APZ42_024487 Translationally-controlled tumor protein homolog, Daphnia magna

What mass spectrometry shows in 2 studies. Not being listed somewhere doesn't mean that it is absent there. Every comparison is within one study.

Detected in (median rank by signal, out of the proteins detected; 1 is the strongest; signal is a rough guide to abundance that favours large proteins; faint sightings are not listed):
- gut	rank 77 of 5000 (1 study)
- whole body	rank 100 of 4400 (1 study)
- whole organism	rank 110 of 2300 (1 study)